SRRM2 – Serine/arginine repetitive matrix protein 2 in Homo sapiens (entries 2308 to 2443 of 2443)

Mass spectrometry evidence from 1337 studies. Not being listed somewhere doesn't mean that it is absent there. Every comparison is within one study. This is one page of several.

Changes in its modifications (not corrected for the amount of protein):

T1927 phosphorylation (Q9UQ35): human PANC-1 pancreatic carcinoma cells | vvDD-IL2 vaccinia virus infection vs mock | 1.5× higher (n=4)
T1974 phosphorylation (Q9UQ35): human MCF-7 breast cancer cells | FGF4 (1 h) vs untreated | 6.6× higher (n=3)
T1974 phosphorylation (Q9UQ35): human retinal pigment epithelial cells | okadaic acid vs untreated | 1.4× lower (n=3)
T1974 phosphorylation (Q9UQ35): human SW-480 colorectal adenocarcinoma cells | LB-100 (4 µM, 12 h) vs untreated | 49× lower (n=4)
T1978 phosphorylation (Q9UQ35): human RPE1 epithelial cells | DYRK1B-SFB overexpression (doxycycline, 36 h) vs DYRK1B control line | 1.5× higher (n=2)
T1986 phosphorylation (Q9UQ35): human retinal pigment epithelial cells | okadaic acid vs untreated | 1.3× lower (n=3)
T1986 phosphorylation (Q9UQ35): human pluripotent stem cells differentiating into cerebral organoids | 8 days vs 0 min of differentiation | 1.4× lower (n=4)
T1990 phosphorylation (Q9UQ35): human 59M ovarian cancer cells | CT45 siRNA vs control siRNA, untreated | 2.3× higher (n=4)
T2022 phosphorylation (Q9UQ35): human Jurkat T cells | activation for 18 h vs unstimulated | 1.7× lower (n=3)
T2022 phosphorylation (Q9UQ35): human SW837 colorectal cancer cells | MRTX1257 (72 h) vs DMSO | 2.8× higher (n=4)
T2034 phosphorylation (Q9UQ35): human SW-480 colorectal adenocarcinoma cells | LB-100 (4 µM, 12 h) vs untreated | 1.5× lower (n=4)
T2034 phosphorylation (Q9UQ35): human SW837 colorectal cancer cells | MRTX1257 (72 h) vs DMSO | 3.7× higher (n=4)
T2069 phosphorylation (Q9UQ35): human 59M ovarian cancer cells | CT45 siRNA vs control siRNA, untreated | 1.8× higher (n=4)
T2069 phosphorylation (Q9UQ35): human 59M ovarian cancer cells | CT45 siRNA vs control siRNA, carboplatin | 2.5× higher (n=4)
T2069 phosphorylation (Q9UQ35): human MM.1S multiple myeloma cells | z-VAD-FMK added to carfilzomib vs carfilzomib alone | 9.1× lower (n=3)
T2069 phosphorylation (Q9UQ35): human retinal pigment epithelial cells | okadaic acid vs untreated | 1.3× lower (n=3)
T2092 phosphorylation (Q9UQ35): human pluripotent stem cells differentiating into cerebral organoids | 1 day vs 0 min of differentiation | 1.4× lower (n=4)
T2092 phosphorylation (Q9UQ35): human pluripotent stem cells differentiating into cerebral organoids | 4 days vs 0 min of differentiation | 1.6× lower (n=4)
T2092 phosphorylation (Q9UQ35): human pluripotent stem cells differentiating into cerebral organoids | 8 days vs 0 min of differentiation | 1.6× lower (n=4)
T2092 phosphorylation (Q9UQ35): human SW837 colorectal cancer cells | MRTX1257 (72 h) vs DMSO | 5.6× higher (n=4)
T2104 phosphorylation (Q9UQ35): human 59M ovarian cancer cells | CT45 siRNA vs control siRNA, untreated | 2.1× higher (n=4)
T2104 phosphorylation (Q9UQ35): human 59M ovarian cancer cells | CT45 siRNA vs control siRNA, carboplatin | 2.2× higher (n=4)
T2104 phosphorylation (Q9UQ35): human MM.1S multiple myeloma cells | z-VAD-FMK added to carfilzomib vs carfilzomib alone | 1.7× lower (n=3)
T2104 phosphorylation (Q9UQ35): human SW837 colorectal cancer cells | MRTX1257 (72 h) vs DMSO | 1.5× higher (n=4)
T2125 phosphorylation (Q9UQ35): human DLD-1 cells | 10% serum (10 min) vs untreated | 6.4× higher (n=4)
T2125 phosphorylation (Q9UQ35): human retinal pigment epithelial cells | USP7 inhibitor (4 h) vs untreated | 1.3× lower (n=2)
T2289 phosphorylation (Q9UQ35): human BT-474 cells | 10% serum (10 min) vs untreated | 2.1× higher (n=4)
T2289 phosphorylation (Q9UQ35): human cardiac myocytes (HCM) in culture | 10% serum (10 min) vs untreated | 8.6× higher (n=4)
T2289 phosphorylation (Q9UQ35): human coronary artery endothelial cells in culture | VEGFA (5 min) vs untreated | quantified only in VEGFA 5 min (n=4)
T2289 phosphorylation (Q9UQ35): human D425 medulloblastoma cells | bFGF (50 ng/ml, 5 min) vs PBS, both with DMSO pretreatment | 1.3× higher (n=3)
T2289 phosphorylation (Q9UQ35): human D425 medulloblastoma cells | bFGF (50 ng/ml, 5 min) vs PBS, both with Prostetin pretreatment | 1.4× higher (n=3)
T2289 phosphorylation (Q9UQ35): human DLD-1 cells | 10% serum (10 min) vs untreated | 3.4× higher (n=4)
T2289 phosphorylation (Q9UQ35): human HaCaT cells | 10% serum (10 min) vs untreated | 3× higher (n=4)
T2289 phosphorylation (Q9UQ35): human HCT116 cells | Salmonella infection (30 min) vs uninfected | 5.1× higher (n=3)
T2289 phosphorylation (Q9UQ35): human HCT116 cells | Salmonella infection (2 h) vs uninfected | 2.8× higher (n=3)
T2289 phosphorylation (Q9UQ35): human HCT116 cells | Salmonella infection for 2 h vs 30 min | 1.9× lower (n=3)
T2289 phosphorylation (Q9UQ35): human Jurkat T cells | activation for 6 h vs unstimulated | 2.1× lower (n=3)
T2289 phosphorylation (Q9UQ35): human MCF-7 breast cancer cells | FGF4 (1 h) vs untreated | 3.5× higher (n=3)
T2289 phosphorylation (Q9UQ35): human MIA PaCa-2 cells | 10% serum (10 min) vs untreated | 1.9× higher (n=4)
T2289 phosphorylation (Q9UQ35): human ML-1 cells | 10% serum (10 min) vs untreated | 4.8× higher (n=4)
T2289 phosphorylation (Q9UQ35): human SW-480 colorectal adenocarcinoma cells | LB-100 (4 µM, 12 h) vs untreated | 1.7× higher (n=4)
T2289 phosphorylation (Q9UQ35): CMAS knockout THP-1 macrophages stimulated with LPS | lipid-tethered Siglec-9 glycopolypeptide vs vehicle, both with LPS for 5 min | 1.5× higher (n=3)
T2289 phosphorylation (Q9UQ35): human U251 glioblastoma cells | 10 µM ALGERNON (72 h) vs untreated | 2.5× higher (n=4)
T2302 phosphorylation (Q9UQ35): human OVCAR5 ovarian cancer cells | cisplatin for 24 h vs untreated, V5 control cells | quantified only in V5 cisplatin 24h (n=4)
T2302 phosphorylation (Q9UQ35): human U251 glioblastoma cells | 10 µM ALGERNON (72 h) vs untreated | 2.7× higher (n=4)
T2316 phosphorylation (Q9UQ35): human cardiac myocytes (HCM) in culture | 10% serum (10 min) vs untreated | 5.3× lower (n=4)
T2316 phosphorylation (Q9UQ35): human OVCAR5 ovarian cancer cells | cisplatin for 24 h vs untreated, V5 control cells | 1.9× higher (n=4)
T2316 phosphorylation (Q9UQ35): human RPE1 epithelial cells | DYRK1B-SFB overexpression (doxycycline, 36 h) vs DYRK1B control line | 1.5× lower (n=2)
T2329 phosphorylation (Q9UQ35): human DLD-1 cells | 10% serum (10 min) vs untreated | 1.6× higher (n=4)
T2329 phosphorylation (Q9UQ35): human Jurkat T cells | activation for 6 h vs unstimulated | 2.4× lower (n=3)
T2329 phosphorylation (Q9UQ35): human OVCAR5 ovarian cancer cells | cisplatin for 24 h vs untreated, V5 control cells | 4.9× higher (n=4)
T2329 phosphorylation (Q9UQ35): human OVCAR5 ovarian cancer cells | cisplatin for 24 h vs untreated, V5-CT45 cells | quantified only in CT45 cisplatin 24h (n=4)
T2329 phosphorylation (Q9UQ35): human U251 glioblastoma cells | 10 µM ALGERNON (72 h) vs untreated | 2.7× higher (n=4)
T2397 phosphorylation (Q9UQ35): human MM.1S multiple myeloma cells | z-VAD-FMK added to carfilzomib vs carfilzomib alone | 1.6× lower (n=3)
T2409 phosphorylation (Q9UQ35): human RPE-1 retinal pigment epithelial cells | DYRK1A(WT)-SFB overexpression vs parental | 1.4× higher (n=4)
T252 phosphorylation (Q9UQ35): human OVCAR5 ovarian cancer cells | cisplatin for 24 h vs untreated, V5 control cells | 2.6× higher (n=4)
T252 phosphorylation (Q9UQ35): human OVCAR5 ovarian cancer cells | cisplatin for 24 h vs untreated, V5-CT45 cells | 2.7× higher (n=4)
T252 phosphorylation (Q9UQ35): human SW837 colorectal cancer cells | MRTX1257 (72 h) vs DMSO | 4.4× higher (n=4)
T2583 phosphorylation (Q9UQ35): differentiated human SGBS adipocytes at day 12 vs human SGBS preadipocytes | differentiated adipocytes (solvent) vs preadipocytes | 110× lower (n=4)
T2599 phosphorylation (Q9UQ35): human BL-2 Burkitt lymphoma cells | 30 min anti-IgM stimulation vs unstimulated, both with DMSO solvent | 1.8× lower (n=2)
T2599 phosphorylation (Q9UQ35): human NCI-H358 lung cancer cells | MRTX1257 (24 h) vs DMSO | 2.8× lower (n=4)
T2599 phosphorylation (Q9UQ35): human Jurkat T cells | activation for 15 min vs unstimulated | 1.7× lower (n=3)
T2599 phosphorylation (Q9UQ35): human Jurkat T cells | activation for 6 h vs unstimulated | 4.2× lower (n=3)
T2599 phosphorylation (Q9UQ35): human Jurkat T cells | activation for 18 h vs unstimulated | 1.7× lower (n=3)
T2599 phosphorylation (Q9UQ35): human pluripotent stem cells differentiating into cerebral organoids | 4 days vs 0 min of differentiation | 2.2× lower (n=4)
T2599 phosphorylation (Q9UQ35): human pluripotent stem cells differentiating into cerebral organoids | 8 days vs 0 min of differentiation | 2.6× lower (n=4)
T2599 phosphorylation (Q9UQ35): human SW-480 colorectal adenocarcinoma cells | LB-100 (4 µM, 12 h) vs untreated | 2.1× higher (n=4)
T2599 phosphorylation (Q9UQ35): human SW837 colorectal cancer cells | MRTX1257 (24 h) vs DMSO | 2× lower (n=4)
T2599 phosphorylation (Q9UQ35): human WTC11 induced pluripotent stem cells in pluripotency medium | hypertonic shock for 5 min vs untreated control | 3.9× lower (n=4)
T2738 phosphorylation (Q9UQ35): human SW837 colorectal cancer cells | MRTX1257 (24 h) vs DMSO | 1.5× higher (n=4)
T2738 and/or S2740 phosphorylation (Q9UQ35): human 59M ovarian cancer cells | CT45 siRNA vs control siRNA, untreated | 2.9× higher (n=4)
T2738 and/or S2740 phosphorylation (Q9UQ35): human 59M ovarian cancer cells | CT45 siRNA vs control siRNA, carboplatin | 3× higher (n=4)
T2738 and/or S2740 phosphorylation (Q9UQ35): human DLD-1 cells | 10% serum (10 min) vs untreated | 2× lower (n=4)
T2738 and/or S2740 phosphorylation (Q9UQ35): human HepG2 cells | 10% serum (10 min) vs untreated | 6.6× lower (n=4)
T2738 and/or S2740 phosphorylation (Q9UQ35): human Jurkat T cells | activation for 15 min vs unstimulated | 2× higher (n=3)
T2738 and/or S2740 phosphorylation (Q9UQ35): human Jurkat T cells | activation for 6 h vs unstimulated | 3.9× higher (n=3)
T2738 and/or S2740 phosphorylation (Q9UQ35): human MIA PaCa-2 cells | 10% serum (10 min) vs untreated | 1.7× lower (n=4)
T288 phosphorylation (Q9UQ35): human Jurkat T cells | activation for 6 h vs unstimulated | 2.8× higher (n=3)
T289 phosphorylation (Q9UQ35): differentiated human SGBS adipocytes at day 12 | 2 µM rosiglitazone vs solvent control | 1.6× lower (n=4)
T348 phosphorylation (Q9UQ35): human retinal pigment epithelial cells | okadaic acid vs untreated | 1.3× lower (n=3)
T359 phosphorylation (Q9UQ35): human BL-2 Burkitt lymphoma cells | 30 min anti-IgM stimulation vs unstimulated, both with DMSO solvent | 1.3× lower (n=2)
T359 phosphorylation (Q9UQ35): human RPE1 epithelial cells | DYRK1B-SFB overexpression (doxycycline, 36 h) vs DYRK1B control line | 1.5× higher (n=2)
T367 phosphorylation (Q9UQ35): human RPE-1 retinal pigment epithelial cells | DYRK1A(WT)-SFB overexpression vs parental | 2.9× higher (n=4)
T367 phosphorylation (Q9UQ35): human RPE-1 retinal pigment epithelial cells | kinase-dead DYRK1A(K188R)-SFB vs wild-type DYRK1A-SFB overexpression | 2.5× lower (n=4)
T367 phosphorylation (Q9UQ35): human pluripotent stem cells differentiating into cerebral organoids | 8 days vs 0 min of differentiation | 1.5× higher (n=4)
T367 phosphorylation (Q9UQ35): human T24 bladder cancer cells | hypoxia and glucose deprivation vs normoxia and glucose-replete | 1.8× higher (n=3)
T367 phosphorylation (Q9UQ35): human WTC11 induced pluripotent stem cells in pluripotency medium | hypertonic shock for 5 min vs untreated control | 2.5× lower (n=4)
T383 phosphorylation (Q9UQ35): human A549-ACE2 cells | SARS-CoV-2 infection (24 h) vs mock | 1.9× higher (n=3)
T384 phosphorylation (Q9UQ35): human HepG2 cells | 10% serum (10 min) vs untreated | 400× lower (n=4)
T384 phosphorylation (Q9UQ35): human OVCAR5 ovarian cancer cells | cisplatin for 24 h vs untreated, V5-CT45 cells | 7.6× higher (n=4)
T384 and/or S398 phosphorylation (Q9UQ35): differentiated human SGBS adipocytes at day 12 | 2 µM rosiglitazone vs solvent control | 2.3× higher (n=4)
T384 and/or S398 phosphorylation (Q9UQ35): differentiated human SGBS adipocytes at day 12 vs human SGBS preadipocytes | differentiated adipocytes (solvent) vs preadipocytes | 2.8× lower (n=4)
T400 phosphorylation (Q9UQ35): differentiated human SGBS adipocytes at day 12 | 2 µM rosiglitazone vs solvent control | 3.1× higher (n=4)
T400 phosphorylation (Q9UQ35): differentiated human SGBS adipocytes at day 12 vs human SGBS preadipocytes | differentiated adipocytes (solvent) vs preadipocytes | 1.9× lower (n=4)
T476 phosphorylation (Q9UQ35): human 59M ovarian cancer cells | CT45 siRNA vs control siRNA, untreated | 2.3× higher (n=4)
T476 phosphorylation (Q9UQ35): human Jurkat T cells | activation for 15 min vs unstimulated | 2× lower (n=3)
T476 phosphorylation (Q9UQ35): human Jurkat T cells | activation for 6 h vs unstimulated | 2.4× lower (n=3)
T476 phosphorylation (Q9UQ35): human Jurkat T cells | activation for 18 h vs unstimulated | 3.5× lower (n=3)
T476 phosphorylation (Q9UQ35): human SW837 colorectal cancer cells | MRTX1257 (24 h) vs DMSO | 2× higher (n=4)
T598 phosphorylation (Q9UQ35): human Jurkat T cells | activation for 15 min vs unstimulated | 3× lower (n=3)
T598 phosphorylation (Q9UQ35): human Jurkat T cells | activation for 6 h vs unstimulated | 2.4× higher (n=3)
T598 phosphorylation (Q9UQ35): human Jurkat T cells | activation for 18 h vs unstimulated | 3.2× lower (n=3)
T627 phosphorylation (Q9UQ35): human Jurkat T cells | activation for 6 h vs unstimulated | 200× lower (n=3)
T792 phosphorylation (Q9UQ35): human Jurkat T cells | activation for 6 h vs unstimulated | 2.3× lower (n=3)
T792 phosphorylation (Q9UQ35): human SW837 colorectal cancer cells | MRTX1257 (72 h) vs DMSO | 1.6× higher (n=4)
T848 phosphorylation (Q9UQ35): human NCI-H358 lung cancer cells | MRTX1257 (24 h) vs DMSO | 1.4× higher (n=4)
T848 phosphorylation (Q9UQ35): human HCT116 cells | Salmonella infection (30 min) vs uninfected | 1.5× lower (n=3)
T848 phosphorylation (Q9UQ35): human MIA PaCa-2 pancreatic cancer cells | MRTX1257 (24 h) vs DMSO | 3× higher (n=4)
T848 phosphorylation (Q9UQ35): human MM.1S multiple myeloma cells | z-VAD-FMK added to carfilzomib vs carfilzomib alone | 3.9× lower (n=3)
T848 phosphorylation (Q9UQ35): differentiated human SGBS adipocytes at day 12 | 2 µM rosiglitazone vs solvent control | 3.3× lower (n=4)
T848 phosphorylation (Q9UQ35): human skin-derived mast cells cultured from skin | SCF (8 min) vs untreated | 2.4× lower (n=3)
T848 phosphorylation (Q9UQ35): human U251 glioblastoma cells | 10 µM ALGERNON (72 h) vs untreated | 1.5× lower (n=4)
T856 phosphorylation (Q9UQ35): human 59M ovarian cancer cells | CT45 siRNA vs control siRNA, carboplatin | 5× higher (n=4)
T856 phosphorylation (Q9UQ35): human OVCAR5 ovarian cancer cells | cisplatin for 24 h vs untreated, V5 control cells | quantified only in V5 cisplatin 24h (n=4)
T856 phosphorylation (Q9UQ35): human OVCAR5 ovarian cancer cells | cisplatin for 24 h vs untreated, V5-CT45 cells | 2.9× higher (n=4)
T866 phosphorylation (Q9UQ35): human 59M ovarian cancer cells | CT45 siRNA vs control siRNA, carboplatin | 11× higher (n=4)
T866 phosphorylation (Q9UQ35): human OVCAR5 ovarian cancer cells | cisplatin for 24 h vs untreated, V5-CT45 cells | 3.3× higher (n=4)
T903 phosphorylation (Q9UQ35): human retinal pigment epithelial cells | USP7 inhibitor (4 h) vs untreated | 1.6× lower (n=2)
T903 phosphorylation (Q9UQ35): human retinal pigment epithelial cells | okadaic acid vs untreated | 1.3× lower (n=3)
T903 phosphorylation (Q9UQ35): human skin-derived mast cells cultured from skin | SCF (8 min) vs untreated | quantified only in SCF 8 min (n=3)
T903 phosphorylation (Q9UQ35): human skin-derived mast cells cultured from skin | SCF (30 min) vs untreated | quantified only in SCF 30 min (n=3)
T903 phosphorylation (Q9UQ35): human skin-derived mast cells cultured from foreskin tissue | SCF (8 min) vs untreated | quantified only in SCF 8 min (n=3)
T903 phosphorylation (Q9UQ35): human skin-derived mast cells cultured from foreskin tissue | SCF (30 min) vs untreated | quantified only in SCF 30 min (n=3)
T903 phosphorylation (Q9UQ35): human SW837 colorectal cancer cells | MRTX1257 (72 h) vs DMSO | 2.6× higher (n=4)
T903 and/or S908 phosphorylation (Q9UQ35): human MM.1S multiple myeloma cells | z-VAD-FMK added to carfilzomib vs carfilzomib alone | 2.1× lower (n=3)
T903 and/or S908 phosphorylation (Q9UQ35): human OVCAR5 ovarian cancer cells | cisplatin for 24 h vs untreated, V5 control cells | 2.9× higher (n=4)
T945 phosphorylation (Q9UQ35): human MIA PaCa-2 pancreatic cancer cells | MRTX1257 (24 h) vs DMSO | 2× higher (n=4)
T983 phosphorylation (Q9UQ35): human MIA PaCa-2 pancreatic cancer cells | MRTX1257 (24 h) vs DMSO | 1.4× lower (n=4)
T983 phosphorylation (Q9UQ35): human OVCAR5 ovarian cancer cells | cisplatin for 24 h vs untreated, V5-CT45 cells | 1.9× lower (n=4)
T983 phosphorylation (Q9UQ35): human retinal pigment epithelial cells | okadaic acid vs untreated | 1.5× lower (n=3)
T983 phosphorylation (Q9UQ35): differentiated human SGBS adipocytes at day 12 | 2 µM rosiglitazone vs solvent control | 4.4× lower (n=4)
T983 phosphorylation (Q9UQ35): human SH-SY5Y neuroblastoma cells, serum-starved for 4 h | insulin (10 nM, 15 min) vs unstimulated | 1.5× higher (n=5)
Y1820 phosphorylation (Q9UQ35): human retinal pigment epithelial cells | okadaic acid vs untreated | 1.3× lower (n=3)
Y1820 phosphorylation (Q9UQ35): human SW837 colorectal cancer cells | MRTX1257 (24 h) vs DMSO | 1.4× higher (n=4)
Y1820 phosphorylation (Q9UQ35): human SW837 colorectal cancer cells | MRTX1257 (72 h) vs DMSO | 1.8× higher (n=4)
Y2390 tyrosine phosphorylation (Q9UQ35): human DOHH2 B-cell lymphoma cells | CSK inhibitor (120 min) vs DMSO | 2× lower (n=3)